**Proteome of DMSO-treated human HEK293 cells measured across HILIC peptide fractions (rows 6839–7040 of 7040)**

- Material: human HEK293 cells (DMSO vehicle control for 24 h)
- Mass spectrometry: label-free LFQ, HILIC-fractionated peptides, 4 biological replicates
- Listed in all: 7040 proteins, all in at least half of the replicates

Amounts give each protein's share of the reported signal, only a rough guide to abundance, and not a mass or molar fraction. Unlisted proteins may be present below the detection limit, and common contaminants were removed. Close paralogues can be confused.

| rank | gene | protein name | abundance (ppm) | found in |
| --- | --- | --- | --- | --- |
| 6839 | PARD6G | Partitioning defective 6 homolog gamma | 1.6 | 2/4 |
| 6840 | FOXM1 | Forkhead box protein M1 | 1.6 | 2/4 |
| 6841 | IFT88 | Intraflagellar transport protein 88 homolog | 1.6 | 2/4 |
| 6842 | C1orf21 | Uncharacterized protein C1orf21 | 1.6 | 2/4 |
| 6843 | ELOVL7 | Very long chain fatty acid elongase 7 | 1.6 | 2/4 |
| 6844 | BBS1 | BBSome complex member BBS1 | 1.6 | 2/4 |
| 6845 | LPIN1 | Phosphatidate phosphatase LPIN1 | 1.6 | 2/4 |
| 6846 | CACNB2 | Voltage-dependent L-type calcium channel subunit beta-2 | 1.6 | 2/4 |
| 6847 | TSPAN7 | Tetraspanin-7 | 1.6 | 2/4 |
| 6848 | PPP2R3B | Serine/threonine-protein phosphatase 2A regulatory subunit B'' subunit beta | 1.6 | 2/4 |
| 6849 | ZCCHC4 | rRNA N(6)-adenosine-methyltransferase ZCCHC4 | 1.6 | 2/4 |
| 6850 | ZNF432 | Zinc finger protein 432 | 1.6 | 2/4 |
| 6851 | ZNF28 | Zinc finger protein 28 | 1.6 | 2/4 |
| 6852 | TAF13 | Transcription initiation factor TFIID subunit 13 | 1.6 | 2/4 |
| 6853 | WHR1 | Winged helix repair factor 1 | 1.6 | 2/4 |
| 6854 | SMCR8 | Guanine nucleotide exchange protein SMCR8 | 1.6 | 3/4 |
| 6855 | FN3K | Fructosamine-3-kinase | 1.6 | 2/4 |
| 6856 | CREB5 | Cyclic AMP-responsive element-binding protein 5 | 1.6 | 2/4 |
| 6857 | ADARB1 | Double-stranded RNA-specific editase 1 | 1.6 | 3/4 |
| 6858 | MAP3K6 | Mitogen-activated protein kinase kinase kinase 6 | 1.6 | 2/4 |
| 6859 | AP5Z1 | AP-5 complex subunit zeta-1 | 1.6 | 2/4 |
| 6860 | LCMT2 | tRNA wybutosine-synthesizing protein 4 | 1.6 | 2/4 |
| 6861 | PEX2 | Peroxisome biogenesis factor 2 | 1.6 | 2/4 |
| 6862 | MLLT6 | Protein AF-17 | 1.6 | 2/4 |
| 6863 | MCEE | Methylmalonyl-CoA epimerase, mitochondrial | 1.5 | 2/4 |
| 6864 | HYI | Putative hydroxypyruvate isomerase | 1.5 | 2/4 |
| 6865 | IGSF3 | Immunoglobulin superfamily member 3 | 1.5 | 2/4 |
| 6866 | TPPP | Tubulin polymerization-promoting protein | 1.5 | 2/4 |
| 6867 | RNFT1 | E3 ubiquitin-protein ligase RNFT1 | 1.5 | 2/4 |
| 6868 | HOXB4 | Homeobox protein Hox-B4 | 1.5 | 2/4 |
| 6869 | RNF220 | E3 ubiquitin-protein ligase RNF220 | 1.5 | 2/4 |
| 6870 | GFPT2 | Glutamine--fructose-6-phosphate aminotransferase [isomerizing] 2 | 1.5 | 2/4 |
| 6871 | RPS6KA4 | Ribosomal protein S6 kinase alpha-4 | 1.5 | 2/4 |
| 6872 | HIVEP2 | Transcription factor HIVEP2 | 1.5 | 2/4 |
| 6873 | INPP5A | Inositol polyphosphate-5-phosphatase A | 1.5 | 2/4 |
| 6874 | MYC | Myc proto-oncogene protein | 1.5 | 3/4 |
| 6875 | MTERF2 | Transcription termination factor 2, mitochondrial | 1.5 | 2/4 |
| 6876 | RNF149 | E3 ubiquitin-protein ligase RNF149 | 1.5 | 2/4 |
| 6877 | DCUN1D3 | DCN1-like protein 3 | 1.5 | 2/4 |
| 6878 | ZNF483 | Zinc finger protein 483 | 1.5 | 3/4 |
| 6879 | DMWD | Dystrophia myotonica WD repeat-containing protein | 1.5 | 2/4 |
| 6880 | LPCAT4 | Lysophospholipid acyltransferase LPCAT4 | 1.5 | 2/4 |
| 6881 | EMC9 | ER membrane protein complex subunit 9 | 1.5 | 2/4 |
| 6882 | ZNF525 | Zinc finger protein 525 | 1.5 | 2/4 |
| 6883 | PPP3CC | Serine/threonine-protein phosphatase 2B catalytic subunit gamma isoform | 1.5 | 2/4 |
| 6884 | SLC25A46 | Mitochondrial outer membrane protein SLC25A46 | 1.5 | 2/4 |
| 6885 | FAM118A | Protein FAM118A | 1.5 | 2/4 |
| 6886 | CGREF1 | Cell growth regulator with EF hand domain protein 1 | 1.5 | 3/4 |
| 6887 | KDM8 | Bifunctional peptidase and arginyl-hydroxylase JMJD5 | 1.5 | 3/4 |
| 6888 | GK5 | Glycerol kinase 5 | 1.4 | 2/4 |
| 6889 | ZNF273 | Zinc finger protein 273 | 1.4 | 2/4 |
| 6890 | CNIH4 | Protein cornichon homolog 4 | 1.4 | 2/4 |
| 6891 | ABRAXAS1 | BRCA1-A complex subunit Abraxas 1 | 1.4 | 2/4 |
| 6892 | MCRIP2 | MAPK regulated corepressor interacting protein 2 | 1.4 | 2/4 |
| 6893 | IGFBP2 | Insulin-like growth factor-binding protein 2 | 1.4 | 2/4 |
| 6894 | RFLNB | Refilin-B | 1.4 | 2/4 |
| 6895 | IGFBP7 | Insulin-like growth factor-binding protein 7 | 1.4 | 2/4 |
| 6896 | SH2B1 | SH2B adapter protein 1 | 1.4 | 2/4 |
| 6897 | SPATA20 | Spermatogenesis-associated protein 20 | 1.4 | 2/4 |
| 6898 | EOGT | EGF domain-specific O-linked N-acetylglucosamine transferase | 1.4 | 2/4 |
| 6899 | CDX2/CDX1 | Homeobox protein CDX-2 | 1.4 | 2/4 |
| 6900 | CNTNAP1 | Contactin-associated protein 1 | 1.4 | 2/4 |
| 6901 | CMTM4 | CKLF-like MARVEL transmembrane domain-containing protein 4 | 1.4 | 2/4 |
| 6902 | MSRB3 | Methionine-R-sulfoxide reductase B3 | 1.4 | 2/4 |
| 6903 | PTPRJ | Receptor-type tyrosine-protein phosphatase eta | 1.3 | 2/4 |
| 6904 | DMTF1 | Cyclin-D-binding Myb-like transcription factor 1 | 1.3 | 2/4 |
| 6905 | PDK2 | [Pyruvate dehydrogenase (acetyl-transferring)] kinase isozyme 2, mitochondrial | 1.3 | 2/4 |
| 6906 | FANCG | Fanconi anemia group G protein | 1.3 | 2/4 |
| 6907 | HLA-E | HLA class I histocompatibility antigen, alpha chain E | 1.3 | 2/4 |
| 6908 | FAM177A1 | Protein FAM177A1 | 1.3 | 3/4 |
| 6909 | POMT2 | Protein O-mannosyl-transferase 2 | 1.3 | 2/4 |
| 6910 | CHST14 | Carbohydrate sulfotransferase 14 | 1.3 | 2/4 |
| 6911 | H6PD | GDH/6PGL endoplasmic bifunctional protein | 1.3 | 2/4 |
| 6912 | GORAB | RAB6-interacting golgin | 1.3 | 2/4 |
| 6913 | MCM8 | DNA helicase MCM8 | 1.3 | 2/4 |
| 6914 | RAB28 | Ras-related protein Rab-28 | 1.3 | 2/4 |
| 6915 | FADS1 | Acyl-CoA (8-3)-desaturase | 1.3 | 3/4 |
| 6916 | GPR180 | Integral membrane protein GPR180 | 1.3 | 2/4 |
| 6917 | CDC42SE1 | CDC42 small effector protein 1 | 1.2 | 2/4 |
| 6918 | NDUFAF6 | NADH dehydrogenase (ubiquinone) complex I, assembly factor 6 | 1.2 | 2/4 |
| 6919 | USP31 | Ubiquitin carboxyl-terminal hydrolase 31 | 1.2 | 2/4 |
| 6920 | FPGS | Folylpolyglutamate synthase, mitochondrial | 1.2 | 2/4 |
| 6921 | CHFR | E3 ubiquitin-protein ligase CHFR | 1.2 | 2/4 |
| 6922 | DHX35 | Probable ATP-dependent RNA helicase DHX35 | 1.2 | 2/4 |
| 6923 | PIGW | Glucosaminyl-phosphatidylinositol-acyltransferase PIGW | 1.2 | 2/4 |
| 6924 | MGAT1 | Alpha-1,3-mannosyl-glycoprotein 2-beta-N-acetylglucosaminyltransferase | 1.2 | 3/4 |
| 6925 | PRKCE | Protein kinase C epsilon type | 1.2 | 2/4 |
| 6926 | CRAMP1 | Protein cramped-like | 1.2 | 2/4 |
| 6927 | GLI2 | Zinc finger protein GLI2 | 1.2 | 2/4 |
| 6928 | ATXN7 | Ataxin-7 | 1.2 | 2/4 |
| 6929 | MAFG | Transcription factor MafG | 1.2 | 2/4 |
| 6930 | NDUFAF5 | Arginine-hydroxylase NDUFAF5, mitochondrial | 1.2 | 2/4 |
| 6931 | ZNF174 | Zinc finger protein 174 | 1.2 | 2/4 |
| 6932 | DCTN5 | Dynactin subunit 5 | 1.2 | 2/4 |
| 6933 | TMEM242 | Transmembrane protein 242 | 1.2 | 2/4 |
| 6934 | GALNT10 | Polypeptide N-acetylgalactosaminyltransferase 10 | 1.2 | 2/4 |
| 6935 | SPG11 | Spatacsin | 1.2 | 2/4 |
| 6936 | SLC46A1 | Proton-coupled folate transporter | 1.2 | 2/4 |
| 6937 | ZBTB9 | Zinc finger and BTB domain-containing protein 9 | 1.2 | 2/4 |
| 6938 | ZNF277 | Zinc finger protein 277 | 1.2 | 2/4 |
| 6939 | DNAJC30 | DnaJ homolog subfamily C member 30, mitochondrial | 1.2 | 2/4 |
| 6940 | COP1 | E3 ubiquitin-protein ligase COP1 | 1.1 | 2/4 |
| 6941 | ZDHHC18 | Palmitoyltransferase ZDHHC18 | 1.1 | 2/4 |
| 6942 | SPATA33 | Spermatogenesis-associated protein 33 | 1.1 | 2/4 |
| 6943 | ATXN7L3 | Ataxin-7-like protein 3 | 1.1 | 2/4 |
| 6944 | ZIK1 | Zinc finger protein interacting with ribonucleoprotein K | 1.1 | 2/4 |
| 6945 | CCDC14 | Coiled-coil domain-containing protein 14 | 1.1 | 2/4 |
| 6946 | ZNF808 | Zinc finger protein 808 | 1.1 | 2/4 |
| 6947 | TNFAIP1 | BTB/POZ domain-containing adapter for CUL3-mediated RhoA degradation protein 2 | 1.1 | 2/4 |
| 6948 | RNF41 | E3 ubiquitin-protein ligase NRDP1 | 1.1 | 2/4 |
| 6949 | UBE2D2 | Ubiquitin-conjugating enzyme E2 D2 | 1.1 | 2/4 |
| 6950 | EMP3 | Epithelial membrane protein 3 | 1.1 | 2/4 |
| 6951 | BIN1 | Myc box-dependent-interacting protein 1 | 1.1 | 2/4 |
| 6952 | DYNC2LI1 | Cytoplasmic dynein 2 light intermediate chain 1 | 1.1 | 2/4 |
| 6953 | ST3GAL4 | CMP-N-acetylneuraminate-beta-galactosamide-alpha-2,3-sialyltransferase 4 | 1 | 2/4 |
| 6954 | FRS2 | Fibroblast growth factor receptor substrate 2 | 1 | 2/4 |
| 6955 | TMEM183A/TMEM183BP | Transmembrane protein 183A | 1 | 2/4 |
| 6956 | RAB39A | Ras-related protein Rab-39A | 1 | 2/4 |
| 6957 | KCTD9 | BTB/POZ domain-containing protein KCTD9 | 1 | 2/4 |
| 6958 | SIRT6 | NAD-dependent protein deacylase sirtuin-6 | 1 | 2/4 |
| 6959 | DNAJC16 | DnaJ homolog subfamily C member 16 | 0.99 | 2/4 |
| 6960 | COL4A1 | Collagen alpha-1(IV) chain | 0.98 | 2/4 |
| 6961 | TENT2 | Poly(A) RNA polymerase GLD2 | 0.98 | 2/4 |
| 6962 | BMPR2 | Bone morphogenetic protein receptor type-2 | 0.97 | 2/4 |
| 6963 | LARP6 | La-related protein 6 | 0.97 | 2/4 |
| 6964 | TSTD2 | Thiosulfate sulfurtransferase/rhodanese-like domain-containing protein 2 | 0.97 | 2/4 |
| 6965 | FKBP1B | Peptidyl-prolyl cis-trans isomerase FKBP1B | 0.97 | 2/4 |
| 6966 | ZBTB43 | Zinc finger and BTB domain-containing protein 43 | 0.96 | 2/4 |
| 6967 | IFT22 | Intraflagellar transport protein 22 homolog | 0.95 | 2/4 |
| 6968 | SLC19A2 | Thiamine transporter 1 | 0.95 | 2/4 |
| 6969 | CDC14A | Dual specificity protein phosphatase CDC14A | 0.95 | 2/4 |
| 6970 | TMEM39B | Transmembrane protein 39B | 0.95 | 2/4 |
| 6971 | ZDHHC6 | Palmitoyltransferase ZDHHC6 | 0.94 | 2/4 |
| 6972 | TOP1MT | DNA topoisomerase I, mitochondrial | 0.94 | 2/4 |
| 6973 | ARMCX2 | Armadillo repeat-containing X-linked protein 2 | 0.94 | 2/4 |
| 6974 | ELK1 | ETS domain-containing protein Elk-1 | 0.94 | 2/4 |
| 6975 | CAPG | Macrophage-capping protein | 0.93 | 2/4 |
| 6976 | ZNF282 | Zinc finger protein 282 | 0.92 | 2/4 |
| 6977 | IFT20 | Intraflagellar transport protein 20 homolog | 0.91 | 2/4 |
| 6978 | HYCC1 | Hyccin | 0.89 | 2/4 |
| 6979 | CTIF | CBP80/20-dependent translation initiation factor | 0.89 | 2/4 |
| 6980 | GTF3A | Transcription factor IIIA | 0.89 | 2/4 |
| 6981 | RASEF | Ras and EF-hand domain-containing protein | 0.88 | 2/4 |
| 6982 | DHX32 | Putative pre-mRNA-splicing factor ATP-dependent RNA helicase DHX32 | 0.88 | 2/4 |
| 6983 | NEIL3 | Endonuclease 8-like 3 | 0.87 | 2/4 |
| 6984 | ATXN1 | Ataxin-1 | 0.86 | 2/4 |
| 6985 | RADIL | Ras-associating and dilute domain-containing protein | 0.85 | 2/4 |
| 6986 | MFSD10 | Major facilitator superfamily domain-containing protein 10 | 0.85 | 2/4 |
| 6987 | FAM110B | Protein FAM110B | 0.83 | 2/4 |
| 6988 | PEX12 | Peroxisome assembly protein 12 | 0.82 | 2/4 |
| 6989 | GPS2 | G protein pathway suppressor 2 | 0.82 | 2/4 |
| 6990 | SSX2IP | Afadin- and alpha-actinin-binding protein | 0.79 | 2/4 |
| 6991 | ROR1 | Inactive tyrosine-protein kinase transmembrane receptor ROR1 | 0.79 | 2/4 |
| 6992 | ARL13B | ADP-ribosylation factor-like protein 13B | 0.79 | 2/4 |
| 6993 | SNX11 | Sorting nexin-11 | 0.79 | 2/4 |
| 6994 | PDCD7 | Programmed cell death protein 7 | 0.78 | 2/4 |
| 6995 | DHRSX | Polyprenol dehydrogenase | 0.78 | 2/4 |
| 6996 | VPS13D | Intermembrane lipid transfer protein VPS13D | 0.78 | 2/4 |
| 6997 | STX2 | Syntaxin-2 | 0.78 | 2/4 |
| 6998 | MELTF | Melanotransferrin | 0.77 | 2/4 |
| 6999 | PCGF5 | Polycomb group RING finger protein 5 | 0.77 | 2/4 |
| 7000 | C1GALT1 | Glycoprotein-N-acetylgalactosamine 3-beta-galactosyltransferase 1 | 0.76 | 2/4 |
| 7001 | EFR3B | Protein EFR3 homolog B | 0.76 | 2/4 |
| 7002 | PAIP2 | Polyadenylate-binding protein-interacting protein 2 | 0.74 | 2/4 |
| 7003 | TNRC18 | Trinucleotide repeat-containing gene 18 protein | 0.74 | 2/4 |
| 7004 | DOCK5 | Dedicator of cytokinesis protein 5 | 0.73 | 2/4 |
| 7005 | GPBP1L1 | Vasculin-like protein 1 | 0.73 | 2/4 |
| 7006 | NIPA1 | Magnesium transporter NIPA1 | 0.73 | 2/4 |
| 7007 | BTN3A2 | Butyrophilin subfamily 3 member A2 | 0.68 | 2/4 |
| 7008 | APH1A | Gamma-secretase subunit APH-1A | 0.68 | 2/4 |
| 7009 | SAV1 | Protein salvador homolog 1 | 0.66 | 2/4 |
| 7010 | TRIM47 | E3 ubiquitin-protein ligase TRIM47 | 0.66 | 2/4 |
| 7011 | KEAP1 | Kelch-like ECH-associated protein 1 | 0.66 | 3/4 |
| 7012 | PLEKHM2 | Pleckstrin homology domain-containing family M member 2 | 0.65 | 2/4 |
| 7013 | RBM41 | RNA-binding protein 41 | 0.64 | 2/4 |
| 7014 | GNE | Bifunctional UDP-N-acetylglucosamine 2-epimerase/N-acetylmannosamine kinase | 0.63 | 2/4 |
| 7015 | H1-5 | Histone H1.5 | 0.62 | 2/4 |
| 7016 | GAL | Galanin peptides | 0.62 | 2/4 |
| 7017 | RAB3B | Ras-related protein Rab-3B | 0.62 | 2/4 |
| 7018 | DSTYK | Dual serine/threonine and tyrosine protein kinase | 0.62 | 2/4 |
| 7019 | SQOR | Sulfide:quinone oxidoreductase, mitochondrial | 0.6 | 2/4 |
| 7020 | COX7B | Cytochrome c oxidase subunit 7B, mitochondrial | 0.59 | 2/4 |
| 7021 | ZNF708 | Zinc finger protein 708 | 0.59 | 2/4 |
| 7022 | GAS1 | Growth arrest-specific protein 1 | 0.58 | 2/4 |
| 7023 | IFT56 | Intraflagellar transport protein 56 | 0.54 | 2/4 |
| 7024 | TUBE1 | Tubulin epsilon chain | 0.54 | 2/4 |
| 7025 | ZNF566 | Zinc finger protein 566 | 0.53 | 2/4 |
| 7026 | SPTA1 | Spectrin alpha chain, erythrocytic 1 | 0.52 | 2/4 |
| 7027 | RAB27A | Ras-related protein Rab-27A | 0.52 | 2/4 |
| 7028 | SMURF2 | E3 ubiquitin-protein ligase SMURF2 | 0.51 | 2/4 |
| 7029 | EFCAB14 | EF-hand calcium-binding domain-containing protein 14 | 0.5 | 2/4 |
| 7030 | NDFIP2 | NEDD4 family-interacting protein 2 | 0.47 | 2/4 |
| 7031 | ZNF280B | Zinc finger protein 280B | 0.43 | 2/4 |
| 7032 | LGALS8 | Galectin-8 | 0.36 | 2/4 |
| 7033 | RNF166 | E3 ubiquitin-protein ligase RNF166 | 0.3 | 2/4 |
| 7034 | TRAK2 | Trafficking kinesin-binding protein 2 | 0.28 | 2/4 |
| 7035 | UBAP1 | Ubiquitin-associated protein 1 | 0.25 | 2/4 |
| 7036 | CCDC102A | Coiled-coil domain-containing protein 102A | 0.25 | 2/4 |
| 7037 | MAFK | Transcription factor MafK | 0.22 | 2/4 |
| 7038 | ZMIZ2 | Zinc finger MIZ domain-containing protein 2 | 0.16 | 2/4 |
| 7039 | GNA14 | Guanine nucleotide-binding protein subunit alpha-14 | 0.14 | 2/4 |
| 7040 | STX16 | Syntaxin-16 | 0.13 | 2/4 |